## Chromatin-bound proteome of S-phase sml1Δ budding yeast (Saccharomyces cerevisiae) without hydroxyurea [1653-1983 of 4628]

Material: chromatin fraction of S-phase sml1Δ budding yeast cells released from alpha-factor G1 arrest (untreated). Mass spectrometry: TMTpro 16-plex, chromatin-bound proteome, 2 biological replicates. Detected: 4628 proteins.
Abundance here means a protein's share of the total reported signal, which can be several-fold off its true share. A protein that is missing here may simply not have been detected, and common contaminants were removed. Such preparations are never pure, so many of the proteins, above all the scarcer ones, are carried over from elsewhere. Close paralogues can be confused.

| Gene | Protein name | Abundance (%) | Known location |
| --- | --- | --- | --- |
| SFH5 | Phosphatidylinositol transfer protein SFH5 | 0.016 | cytoplasm and endoplasmic reticulum |
| STE20 | Serine/threonine-protein kinase STE20 | 0.016 | cytoplasm and nucleus |
| DYS1 | Deoxyhypusine synthase | 0.016 |  |
| TGL3 | Triacylglycerol lipase 3 | 0.016 | lipid droplet |
| SRO7 | Lethal(2) giant larvae protein homolog SRO7 | 0.016 | cytoplasm and cell membrane |
| PAP1 | Poly(A) polymerase | 0.016 | nucleus |
| YHC1 | U1 small nuclear ribonucleoprotein C | 0.016 | nucleus |
| GCN4 | General control transcription factor GCN4 | 0.016 | nucleus |
| BUB1 | Spindle assembly checkpoint serine/threonine-protein kinase BUB1 | 0.016 | nucleus and chromosome |
| TEX1 | Protein TEX1 | 0.016 | nucleus |
| MPS3 | Spindle pole body assembly component MPS3 | 0.016 | nucleus and cytoplasm |
| RAI1 | Decapping nuclease RAI1 | 0.016 | nucleus |
| SEC9 | Protein transport protein SEC9 | 0.016 |  |
| OSH7 | Oxysterol-binding protein homolog 7 | 0.016 | cytoplasm and cell membrane |
| KEL3 | Kelch repeat-containing protein 3 | 0.016 |  |
| SOG2 | Leucine-rich repeat-containing protein SOG2 | 0.016 | cytoplasm |
| TRM82 | tRNA (guanine-N(7)-)-methyltransferase non-catalytic subunit TRM82 | 0.016 | nucleus |
| CUE3 | RQC trigger complex subunit CUE3 | 0.016 | cytoplasm |
| FET3 | Iron transport multicopper oxidase FET3 | 0.016 | cell membrane |
| TCD2 | tRNA threonylcarbamoyladenosine dehydratase 2 | 0.016 | mitochondrion |
| GLR1 | Glutathione reductase | 0.016 | cytoplasm and nucleus |
| EMP47 | Protein EMP47 | 0.016 | Golgi and endoplasmic reticulum |
| LSB3 | LAS seventeen-binding protein 3 | 0.016 | cytoplasm |
| HER1 | HMG2-induced ER-remodeling protein 1 | 0.016 | cytoplasm |
| CDC23 | Anaphase-promoting complex subunit CDC23 | 0.016 | nucleus and chromosome |
| PHO86 | Inorganic phosphate transporter PHO86 | 0.016 | membrane |
| RIM20 | pH-response regulator protein palA/RIM20 | 0.016 | cytoplasm and nucleus |
| AIM17 | Probable oxidoreductase AIM17 | 0.016 | mitochondrion |
| BNR1 | BNI1-related protein 1 | 0.016 |  |
| DPH1 | 2-(3-amino-3-carboxypropyl)histidine synthase subunit 1 | 0.016 | cytoplasm |
| TGL4 | Triacylglycerol lipase 4 | 0.016 | lipid droplet |
| SUI3 | Eukaryotic translation initiation factor 2 subunit beta | 0.016 | cytoplasm and cytosol |
| ITR1 | Myo-inositol transporter 1 | 0.016 | cell membrane |
| BAT2 | Branched-chain-amino-acid aminotransferase, cytosolic | 0.016 | cytoplasm |
| DAK1 | Dihydroxyacetone kinase 1 | 0.015 |  |
| JEM1 | DnaJ-like chaperone JEM1 | 0.015 | endoplasmic reticulum and nucleus |
| FDO1 | Protein FDO1 | 0.015 |  |
| YRR1 | Zinc finger transcription factor YRR1 | 0.015 | cytoplasm and nucleus |
| MLH3 | DNA mismatch repair protein MLH3 | 0.015 | nucleus |
| FSF1 | Sideroflexin FSF1 | 0.015 | mitochondrion |
| PBS2 | MAP kinase kinase PBS2 | 0.015 | cytoplasm |
| SNX41 | Sorting nexin-41 | 0.015 | prevacuolar compartment and endosome |
| STE24 | CAAX prenyl protease 1 | 0.015 | endoplasmic reticulum |
| HSP82 | ATP-dependent molecular chaperone HSP82 | 0.015 | cytoplasm |
| FSH1 | Family of serine hydrolases 1 | 0.015 | cytoplasm and nucleus |
| RIO2 | Serine/threonine-protein kinase RIO2 | 0.015 | cytoplasm and nucleus |
| ANP1 | Mannan polymerase II complex ANP1 subunit | 0.015 | endoplasmic reticulum and Golgi |
| HXT1 | Low-affinity glucose transporter HXT1 | 0.015 | membrane |
| RTS1 | Serine/threonine-protein phosphatase 2A 56 kDa regulatory subunit delta isoform | 0.015 | cytoplasm and nucleus |
| MET22 | 3'(2'),5'-bisphosphate nucleotidase | 0.015 | cytoplasm and nucleus |
| MUM2 | Protein MUM2 | 0.015 | cytoplasm and nucleus |
| VID22 | Vacuolar import and degradation protein 22 | 0.015 | cell membrane and nucleus |
| MRP8 | Uncharacterized protein MRP8 | 0.015 | cytoplasm |
| ODC2 | Mitochondrial 2-oxodicarboxylate carrier 2 | 0.015 | mitochondrion |
| ECM1 | Shuttling pre-60S factor ECM1 | 0.015 | nucleus and nucleolus |
| ISY1 | Pre-mRNA-splicing factor ISY1 | 0.015 | cytoplasm and nucleus |
| AMS1 | Alpha-mannosidase | 0.015 | vacuole |
| MAS1 | Mitochondrial-processing peptidase subunit beta | 0.015 | mitochondrion |
| YDL124W | NADPH-dependent alpha-keto amide reductase | 0.015 | cytoplasm and nucleus |
| GID8 | GID complex subunit 8 | 0.015 | nucleus and cytoplasm |
| DNM1 | Dynamin-related protein DNM1 | 0.015 | mitochondrion |
| YPL150W | Putative serine/threonine-protein kinase YPL150W | 0.015 |  |
| MRPL3 | Large ribosomal subunit protein mL44 | 0.015 | mitochondrion |
| RAS2 | Ras-like protein 2 | 0.015 | cell membrane |
| LOA1 | Lysophosphatidic acid:oleoyl-CoA acyltransferase 1 | 0.015 | lipid droplet and endoplasmic reticulum |
| DOT1 | Histone-lysine N-methyltransferase, H3 lysine-79 specific | 0.015 | nucleus |
| PPT1 | Serine/threonine-protein phosphatase T | 0.015 | nucleus |
| RQC1 | Ribosome quality control complex subunit 1 | 0.015 | cytoplasm |
| NHP6A | Non-histone chromosomal protein 6A | 0.015 | nucleus and chromosome |
| PYC1 | Pyruvate carboxylase 1 | 0.015 | cytoplasm |
| AIP1 | Actin-interacting protein 1 | 0.015 | cytoplasm and cytoskeleton |
| ESL2 | EST/SMG-like protein 2 | 0.015 | cytoplasm and nucleus |
| VAR1 | Small ribosomal subunit protein uS3m | 0.015 | mitochondrion |
| ACK1 | Activator of C kinase protein 1 | 0.015 |  |
| RPS28B | Small ribosomal subunit protein eS28B | 0.015 | cytoplasm |
| YOL057W | Probable dipeptidyl peptidase 3 | 0.015 | cytoplasm |
| NPR1 | Nitrogen permease reactivator protein | 0.015 | cytoplasm |
| RKM4 | Ribosomal lysine N-methyltransferase 4 | 0.015 | nucleus |
| MRH4 | ATP-dependent RNA helicase MRH4, mitochondrial | 0.015 | mitochondrion |
| PBP4 | Protein PBP4 | 0.015 | cytoplasm and nucleus |
| CPS1 | Carboxypeptidase S | 0.015 | vacuole |
| SPT3 | SAGA complex subunit SPT3 | 0.015 | nucleus and cytoplasm |
| ERP1 | Protein ERP1 | 0.015 | endoplasmic reticulum |
| NSA1 | Ribosome biogenesis protein NSA1 | 0.015 | nucleus and nucleolus |
| KIN4 | Serine/threonine-protein kinase KIN4 | 0.015 |  |
| QRI1 | UDP-N-acetylglucosamine pyrophosphorylase | 0.015 | cytoplasm |
| NAB2 | Nuclear polyadenylated RNA-binding protein NAB2 | 0.015 | nucleus and cytoplasm |
| YPL245W | Uncharacterized protein YPL245W | 0.015 | cytoplasm and nucleus |
| TUB2 | Tubulin beta chain | 0.015 | cytoplasm and cytoskeleton |
| RQT4 | RQC trigger complex subunit RQT4 | 0.015 | cytoplasm and cytosol |
| GSY2 | Glycogen [starch] synthase isoform 2 | 0.015 | cytoplasm and cytosol |
| ADK1 | Adenylate kinase | 0.015 | cytoplasm and cytosol |
| MCY1 | Putative mitochondrial cysteine synthase | 0.015 | mitochondrion |
| CKI1 | Choline kinase | 0.015 | cytoplasm |
| WTM1 | Transcriptional modulator WTM1 | 0.015 | cytoplasm and nucleus |
| LTP1 | Low molecular weight phosphotyrosine protein phosphatase | 0.015 | cytoplasm |
| GCD1 | Translation initiation factor eIF2B subunit gamma | 0.015 | cytoplasm and cytosol |
| BUD2 | Inhibitory regulator protein BUD2/CLA2 | 0.015 |  |
| SEH1 | Nucleoporin SEH1 | 0.015 | nucleus and nuclear pore complex |
| TIF35 | Eukaryotic translation initiation factor 3 subunit G | 0.015 | cytoplasm |
| RHO5 | GTP-binding protein RHO5 | 0.015 | membrane and mitochondrion |
| BYE1 | Transcription factor BYE1 | 0.015 | nucleus |
| AAT1 | Aspartate aminotransferase, mitochondrial | 0.015 | mitochondrion |
| MET14 | Adenylyl-sulfate kinase | 0.015 |  |
| GPB1 | Guanine nucleotide-binding protein subunit beta 1 | 0.015 | cytoplasm |
| KAR4 | Karyogamy protein KAR4 | 0.015 | nucleus and cytoplasm |
| CRM2 | Homeostatic regulator of DAG | 0.015 | vacuole and mitochondrion |
| SEM1 | 26S proteasome complex subunit SEM1 | 0.015 |  |
| TFB3 | RNA polymerase II transcription factor B subunit 3 | 0.015 | nucleus |
| PRP4 | U4/U6 small nuclear ribonucleoprotein PRP4 | 0.015 | nucleus |
| YCR051W | Ankyrin repeat-containing protein YCR051W | 0.015 |  |
| MSC6 | Meiotic sister-chromatid recombination protein 6, mitochondrial | 0.015 | mitochondrion |
| WBP1 | Dolichyl-diphosphooligosaccharide--protein glycosyltransferase subunit WBP1 | 0.014 | endoplasmic reticulum |
| SSN2 | Mediator of RNA polymerase II transcription subunit 13 | 0.014 | nucleus |
| CDC27 | Anaphase-promoting complex subunit CDC27 | 0.014 | cytoplasm and nucleus |
| SLM5 | Asparagine--tRNA ligase, mitochondrial | 0.014 | mitochondrion |
| MAM33 | Mitochondrial acidic protein MAM33 | 0.014 | mitochondrion |
| ALE1 | Lysophospholipid acyltransferase | 0.014 | endoplasmic reticulum |
| LSM7 | LSM complex subunit LSM7 | 0.014 | nucleus and nucleolus |
| MPE1 | Protein MPE1 | 0.014 | nucleus |
| YSC84 | Protein YSC84 | 0.014 | cytoplasm and cytoskeleton |
| LSM2 | LSM complex subunit LSM2 | 0.014 | nucleus and nucleolus |
| VPS24 | Vacuolar protein-sorting-associated protein 24 | 0.014 | endosome membrane and endomembrane system |
| HFD1 | Fatty aldehyde dehydrogenase HFD1 | 0.014 | lipid droplet and mitochondrion |
| MYO3 | Myosin-3 | 0.014 | cytoplasm and cytoskeleton |
| RPL6B | Large ribosomal subunit protein eL6B | 0.014 | cytoplasm |
| PBY1 | Probable tubulin--tyrosine ligase PBY1 | 0.014 | cytoplasm and p-body |
| MRPL35 | Large ribosomal subunit protein mL38 | 0.014 | mitochondrion |
| APM3 | AP-3 complex subunit mu | 0.014 | Golgi and cytoplasmic vesicle membrane |
| RPC25 | DNA-directed RNA polymerase III subunit RPC8 | 0.014 | nucleus |
| MKK2 | MAP kinase kinase MKK2/SSP33 | 0.014 |  |
| REX3 | RNA exonuclease 3 | 0.014 | cytoplasm and nucleus |
| VID30 | GID complex subunit 1 | 0.014 | nucleus and cytoplasm |
| MSL5 | Branchpoint-bridging protein | 0.014 | nucleus |
| SLS1 | Sigma-like sequence protein 1, mitochondrial | 0.014 | mitochondrion |
| MAG2 | E3 ubiquitin-protein ligase MAG2 | 0.014 | cytoplasm |
| PUS4 | tRNA pseudouridine synthase 4 | 0.014 | nucleus and mitochondrion |
| ATG4 | Cysteine protease ATG4 | 0.014 | cytoplasm and nucleus |
| RET2 | Coatomer subunit delta | 0.014 | cytoplasm and Golgi |
| CPA1 | Carbamoyl phosphate synthase arginine-specific small chain | 0.014 | cytoplasm |
| RSR1 | Ras-related protein RSR1 | 0.014 | cell membrane |
| ESL1 | EST/SMG-like protein 1 | 0.014 |  |
| NPR2 | Nitrogen permease regulator 2 | 0.014 | vacuole |
| AGE1 | ADP-ribosylation factor GTPase-activating protein effector protein 1 | 0.014 | cytoplasm |
| KTI12 | Protein KTI12 | 0.014 | cytoplasm and nucleus |
| ADH5 | Alcohol dehydrogenase 5 | 0.014 | cytoplasm |
| MEP1 | Ammonium transporter MEP1 | 0.014 | membrane |
| CGI121 | EKC/KEOPS complex subunit CGI121 | 0.014 | nucleus and chromosome |
| BCH1 | Protein BCH1 | 0.014 | Golgi |
| PIP2 | Peroxisome proliferation transcriptional regulator | 0.014 | nucleus |
| SEC65 | Signal recognition particle subunit SEC65 | 0.014 | cytoplasm |
| ENT5 | Epsin-5 | 0.014 | cytoplasm and endosome membrane |
| RRP45 | Exosome complex component RRP45 | 0.014 | cytoplasm and nucleus |
| KGD2 | Dihydrolipoyllysine-residue succinyltransferase component of 2-oxoglutarate dehydrogenase complex, mitochondrial | 0.014 | mitochondrion |
| MSI1 | Histone-binding protein MSI1 | 0.014 | cytoplasm and nucleus |
| VMA8 | V-type proton ATPase subunit D | 0.014 | vacuole |
| YMR102C | WD repeat-containing protein YMR102C | 0.014 |  |
| EHT1 | Medium-chain fatty acid ethyl ester synthase/esterase 2 | 0.014 |  |
| PRP9 | Pre-mRNA-splicing factor PRP9 | 0.014 | nucleus |
| HRQ1 | ATP-dependent helicase HRQ1 | 0.014 | nucleus |
| FLC2 | Flavin carrier protein 2 | 0.014 | endoplasmic reticulum |
| SCY1 | Protein kinase-like protein SCY1 | 0.014 |  |
| ECM2 | Pre-mRNA-splicing factor SLT11 | 0.014 | nucleus |
| WAR1 | Weak acid resistance protein 1 | 0.014 | nucleus |
| LCB4 | Sphingoid long chain base kinase 4 | 0.014 | cell membrane and endoplasmic reticulum |
| PPN1 | Endopolyphosphatase | 0.014 | vacuole and cytoplasm |
| DBF20 | Serine/threonine-protein kinase DBF20 | 0.014 |  |
| SCC4 | MAU2 chromatid cohesion factor homolog | 0.014 | nucleus |
| ATG11 | Autophagy-related protein 11 | 0.014 | preautophagosomal structure membrane and vacuole |
| MRPL40 | Large ribosomal subunit protein uL24m | 0.014 | mitochondrion |
| SCJ1 | DnaJ-related protein SCJ1 | 0.014 | endoplasmic reticulum |
| NRM1 | Transcription factor NRM1 | 0.014 | cytoplasm and nucleus |
| RSA3 | Ribosome assembly protein 3 | 0.014 | nucleus and nucleolus |
| RUP1 | UBA domain-containing protein RUP1 | 0.014 | cytoplasm and nucleus |
| HEM1 | 5-aminolevulinate synthase, mitochondrial | 0.014 | mitochondrion |
| RRN7 | RNA polymerase I-specific transcription initiation factor RRN7 | 0.014 | nucleus and nucleolus |
| RFS1 | Protein RFS1 | 0.014 | cytoplasm and membrane raft |
| GSY1 | Glycogen [starch] synthase isoform 1 | 0.014 |  |
| SGN1 | RNA-binding protein SGN1 | 0.014 | cytoplasm |
| VPS33 | Vacuolar protein sorting-associated protein 33 | 0.014 | vacuole |
| NAM8 | Protein NAM8 | 0.014 |  |
| DRS2 | Phospholipid-transporting ATPase DRS2 | 0.014 | Golgi and endosome membrane |
| NIP7 | 60S ribosome subunit biogenesis protein NIP7 | 0.014 | cytoplasm and nucleus |
| YPT31 | GTP-binding protein YPT31/YPT8 | 0.014 | Golgi |
| LSM12 | Protein LSM12 | 0.014 | cytoplasm and nucleus |
| CSE4 | Histone H3-like centromeric protein CSE4 | 0.014 | nucleus and chromosome |
| ERG3 | Delta(7)-sterol 5(6)-desaturase ERG3 | 0.014 | endoplasmic reticulum |
| TPS3 | Trehalose synthase complex regulatory subunit TPS3 | 0.014 | cytoplasm |
| FCF1 | rRNA-processing protein FCF1 | 0.014 | nucleus and nucleolus |
| TAD3 | tRNA-specific adenosine deaminase subunit TAD3 | 0.014 | cytoplasm and nucleus |
| ARO3 | Phospho-2-dehydro-3-deoxyheptonate aldolase, phenylalanine-inhibited | 0.014 |  |
| MPT5 | Suppressor protein MPT5 | 0.014 | cytoplasm |
| FOL1 | Folic acid synthesis protein FOL1 | 0.014 | mitochondrion |
| MTC4 | Maintenance of telomere capping protein 4 | 0.014 | membrane and cytoplasm |
| HPM1 | Histidine protein methyltransferase 1 | 0.014 | cytoplasm and nucleus |
| CUP9 | Homeobox protein CUP9 | 0.014 | nucleus |
| ARP3 | Actin-related protein 3 | 0.014 | cytoplasm and cytoskeleton |
| POM34 | Nucleoporin POM34 | 0.014 | nucleus and nuclear pore complex |
| PEX1 | Peroxisomal ATPase PEX1 | 0.014 | cytoplasm and cytosol |
| CWC22 | Pre-mRNA-splicing factor CWC22 | 0.014 | cytoplasm and nucleus |
| PGA3 | Plasma membrane-associated coenzyme Q6 reductase PGA3 | 0.014 | cell membrane and endoplasmic reticulum |
| SKY1 | Serine/threonine-protein kinase SKY1 | 0.014 |  |
| AXL1 | Putative protease AXL1 | 0.014 | bud neck |
| STE7 | Serine/threonine-protein kinase STE7 | 0.013 |  |
| SYH1 | SMY2 homolog 2 | 0.013 | cytoplasm |
| YML6 | Large ribosomal subunit protein uL4m | 0.013 | mitochondrion |
| BUB2 | Mitotic check point protein BUB2 | 0.013 | cytoplasm and cytoskeleton |
| CSN12 | Cop9 signalosome complex subunit 12 | 0.013 | cytoplasm and nucleus |
| TMA16 | Translation machinery-associated protein 16 | 0.013 | nucleus |
| CIR2 | Probable electron transfer flavoprotein-ubiquinone oxidoreductase, mitochondrial | 0.013 | mitochondrion |
| FAR11 | Factor arrest protein 11 | 0.013 |  |
| MIP6 | RNA-binding protein MIP6 | 0.013 | cytoplasm |
| EGD1 | Nascent polypeptide-associated complex subunit beta-1 | 0.013 | cytoplasm and nucleus |
| PRB1 | Cerevisin | 0.013 | vacuole |
| TFA2 | Transcription initiation factor IIE subunit beta | 0.013 | nucleus |
| VPS52 | Vacuolar protein sorting-associated protein 52 | 0.013 | Golgi and endosome membrane |
| MGT1 | Methylated-DNA--protein-cysteine methyltransferase | 0.013 | nucleus |
| SEC62 | Translocation protein SEC62 | 0.013 | endoplasmic reticulum |
| TRM44 | tRNA (uracil-O(2)-)-methyltransferase | 0.013 | cytoplasm |
| TSC13 | Very-long-chain enoyl-CoA reductase | 0.013 | endoplasmic reticulum |
| YJL206C | Putative transcriptional regulatory protein YJL206C | 0.013 | nucleus |
| HMT1 | Protein arginine N-methyltransferase 1 | 0.013 | nucleus |
| CWH41 | Mannosyl-oligosaccharide glucosidase | 0.013 | endoplasmic reticulum |
| INP53 | Polyphosphatidylinositol phosphatase INP53 | 0.013 | cytoplasm |
| CHL4 | Inner kinetochore subunit CHL4 | 0.013 | nucleus and chromosome |
| MET31 | Transcriptional regulator MET31 | 0.013 | cytoplasm and nucleus |
| CUE2 | Endonuclease CUE2 | 0.013 |  |
| PAL1 | Protein PAL1 | 0.013 | cell membrane |
| NCS2 | Cytoplasmic tRNA 2-thiolation protein 2 | 0.013 | cytoplasm |
| CAF120 | CCR4-NOT transcriptional complex subunit CAF120 | 0.013 | cytoplasm and nucleus |
| HMG2 | 3-hydroxy-3-methylglutaryl-coenzyme A reductase 2 | 0.013 | endoplasmic reticulum and nucleus |
| DSF2 | Protein DSF2 | 0.013 |  |
| PRP16 | Pre-mRNA-splicing factor ATP-dependent RNA helicase PRP16 | 0.013 | nucleus |
| LRP1 | Exosome complex protein LRP1 | 0.013 | nucleus |
| CTR86 | Ataxin-10 homolog | 0.013 | cytoplasm |
| STE11 | Serine/threonine-protein kinase STE11 | 0.013 |  |
| MOD5 | tRNA dimethylallyltransferase | 0.013 | cytoplasm and mitochondrion |
| BNI4 | Protein BNI4 | 0.013 |  |
| NPL4 | Nuclear protein localization protein 4 | 0.013 | cytoplasm and perinuclear region |
| EFB1 | Elongation factor 1-beta | 0.013 |  |
| RGC1 | Regulator of the glycerol channel 1 | 0.013 | cytoplasm |
| CEP3 | Centromere DNA-binding protein complex CBF3 subunit B | 0.013 | nucleus and chromosome |
| BCD1 | Box C/D snoRNA protein 1 | 0.013 | nucleus |
| RTT103 | Regulator of Ty1 transposition protein 103 | 0.013 | nucleus |
| HBS1 | Elongation factor 1 alpha-like protein | 0.013 | cytoplasm |
| MIT1 | Transcriptional regulator MIT1 | 0.013 | cytoplasm and nucleus |
| UGA1 | 4-aminobutyrate aminotransferase | 0.013 | cytoplasm |
| VPS21 | Vacuolar protein sorting-associated protein 21 | 0.013 | endosome membrane and mitochondrion |
| PRP28 | Pre-mRNA-splicing ATP-dependent RNA helicase PRP28 | 0.013 | cytoplasm and nucleus |
| ECO1 | N-acetyltransferase ECO1 | 0.013 | nucleus |
| CCL1 | Cyclin CCL1 | 0.013 |  |
| SWH1 | Oxysterol-binding protein homolog 1 | 0.013 | Golgi and nucleus |
| PSF2 | DNA replication complex GINS protein PSF2 | 0.013 | nucleus |
| DPH2 | 2-(3-amino-3-carboxypropyl)histidine synthase subunit 2 | 0.013 | cytoplasm |
| YPR148C | Uncharacterized protein YPR148C | 0.013 | cytoplasm |
| YLH47 | LETM1 domain-containing protein YLH47, mitochondrial | 0.013 | mitochondrion |
| YKL033W-A | Probable pseudouridine-5'-phosphatase YKL033W-A | 0.013 |  |
| RRP15 | Ribosomal RNA-processing protein 15 | 0.013 | nucleus and nucleolus |
| NFU1 | NifU-like protein, mitochondrial | 0.013 | mitochondrion |
| PTC5 | [Pyruvate dehydrogenase [acetyl-transferring]]-phosphatase 1, mitochondrial | 0.013 | mitochondrion |
| POL31 | DNA polymerase delta small subunit | 0.013 | nucleus |
| BBC1 | Myosin tail region-interacting protein MTI1 | 0.013 | cytoplasm and cytoskeleton |
| GRE3 | NADPH-dependent aldose reductase GRE3 | 0.013 | cytoplasm and nucleus |
| UBR2 | E3 ubiquitin-protein ligase UBR2 | 0.013 | cytoplasm |
| ACM1 | APC/C-CDH1 modulator 1 | 0.013 |  |
| RPL29 | Large ribosomal subunit protein eL29 | 0.013 | cytoplasm |
| PTC4 | Protein phosphatase 2C homolog 4 | 0.013 |  |
| MGR3 | Mitochondrial inner membrane i-AAA protease supercomplex subunit MGR3 | 0.013 | mitochondrion |
| YCK3 | Casein kinase I homolog 3 | 0.013 | cell membrane and nucleus |
| SLN1 | Osmosensing histidine protein kinase SLN1 | 0.013 | cell membrane |
| MAS2 | Mitochondrial-processing peptidase subunit alpha | 0.013 | mitochondrion |
| COG3 | Conserved oligomeric Golgi complex subunit 3 | 0.013 | Golgi |
| TOP3 | DNA topoisomerase 3 | 0.013 |  |
| KSP1 | Serine/threonine-protein kinase KSP1 | 0.013 | nucleus |
| NSE1 | Non-structural maintenance of chromosomes element 1 | 0.013 | nucleus |
| CYC8 | General transcriptional corepressor CYC8 | 0.013 | nucleus |
| SNP1 | U1 small nuclear ribonucleoprotein 70 kDa homolog | 0.013 | nucleus |
| GEP3 | Genetic interactor of prohibitins 3, mitochondrial | 0.013 | mitochondrion |
| DYN2 | Dynein light chain 1, cytoplasmic | 0.013 | cytoplasm and cytoskeleton |
| RPS29A | Small ribosomal subunit protein uS14A | 0.013 | cytoplasm |
| UFE1 | Syntaxin UFE1 | 0.013 | endoplasmic reticulum |
| TIP41 | Type 2A phosphatase activator TIP41 | 0.013 | cytoplasm and nucleus |
| VAC8 | Vacuolar protein 8 | 0.013 | vacuole |
| LAP2 | Leucine aminopeptidase 2 | 0.013 | cytoplasm and nucleus |
| TUM1 | Thiosulfate sulfurtransferase TUM1 | 0.013 | mitochondrion and cytoplasm |
| PTP3 | Tyrosine-protein phosphatase 3 | 0.013 | cytoplasm |
| AFG3 | Mitochondrial inner membrane m-AAA protease component YTA10 | 0.013 | mitochondrion |
| SEC4 | Ras-related protein SEC4 | 0.013 | cytoplasmic vesicle and secretory vesicle membrane |
| PRS1 | Ribose-phosphate pyrophosphokinase 1 | 0.013 | cytoplasm |
| NTH2 | Probable trehalase | 0.013 |  |
| MAP2 | Methionine aminopeptidase 2 | 0.013 | cytoplasm |
| YEL025C | Uncharacterized protein YEL025C | 0.013 | membrane |
| SPP1 | COMPASS component SPP1 | 0.013 | nucleus |
| RTC4 | Restriction of telomere capping protein 4 | 0.012 | cytoplasm and nucleus |
| SEC61 | Protein transport protein SEC61 | 0.012 | endoplasmic reticulum |
| NFS1 | Cysteine desulfurase, mitochondrial | 0.012 | mitochondrion |
| HFA1 | Acetyl-CoA carboxylase, mitochondrial | 0.012 | mitochondrion |
| MIC27 | MICOS complex subunit MIC27 | 0.012 | mitochondrion |
| MST1 | Threonine--tRNA ligase, mitochondrial | 0.012 | mitochondrion |
| PIK1 | Phosphatidylinositol 4-kinase PIK1 | 0.012 | nucleus and Golgi |
| DSS4 | Protein DSS4 | 0.012 |  |
| MRPL9 | Large ribosomal subunit protein uL3m | 0.012 | mitochondrion |
| VPS54 | Vacuolar protein sorting-associated protein 54 | 0.012 | Golgi and endosome membrane |
| SCD6 | Protein SCD6 | 0.012 | cytoplasm and p-body |
| PHO8 | Repressible alkaline phosphatase | 0.012 | vacuole and cytoplasm |
| MDH1 | Malate dehydrogenase, mitochondrial | 0.012 | mitochondrion |
| PSH1 | RING finger protein PSH1 | 0.012 | nucleus |
| SOV1 | Protein SOV1, mitochondrial | 0.012 | mitochondrion |
| LST8 | Target of rapamycin complex subunit LST8 | 0.012 | cell membrane and vacuole |
| LGE1 | Transcriptional regulatory protein LGE1 | 0.012 | nucleus |
| PEX8 | Peroxisomal biogenesis factor 8 | 0.012 | peroxisome |
| THI20 | Hydroxymethylpyrimidine/phosphomethylpyrimidine kinase THI20 | 0.012 |  |
| YAK1 | Dual specificity protein kinase YAK1 | 0.012 | cytoplasm and nucleus |
| IES4 | Ino eighty subunit 4 | 0.012 | nucleus |
| SIZ1 | E3 SUMO-protein ligase SIZ1 | 0.012 | cytoplasm and nucleus |
| EMP24 | Endosomal protein P24B | 0.012 | endoplasmic reticulum and Golgi |
| FMP52 | Protein FMP52, mitochondrial | 0.012 | mitochondrion |
| VAC14 | Vacuole morphology and inheritance protein 14 | 0.012 | vacuole |
| AUS1 | ATP-dependent permease AUS1 | 0.012 | membrane |
| LCB5 | Sphingoid long chain base kinase 5 | 0.012 | Golgi |
| AST1 | Protein AST1 | 0.012 | cell membrane and membrane raft |
| GCD2 | Translation initiation factor eIF2B subunit delta | 0.012 | cytoplasm and cytosol |
| FUS2 | Nuclear fusion protein FUS2 | 0.012 | cell tip |
| APE3 | Aminopeptidase Y | 0.012 | vacuole |
| FPR1 | FK506-binding protein 1 | 0.012 | cytoplasm and mitochondrion |
| BUL2 | Ubiquitin ligase-binding protein BUL2 | 0.012 | cytoplasm |
| SNF4 | 5'-AMP-activated protein kinase subunit gamma | 0.012 | nucleus and cytoplasm |
| EMI2 | Putative glucokinase-2 | 0.012 | cytoplasm |
| KIN1 | Serine/threonine protein kinase KIN1 | 0.012 | cytoplasm and cell membrane |
| ATP4 | ATP synthase subunit 4, mitochondrial | 0.012 | mitochondrion |
| ARL1 | ADP-ribosylation factor-like protein 1 | 0.012 | Golgi |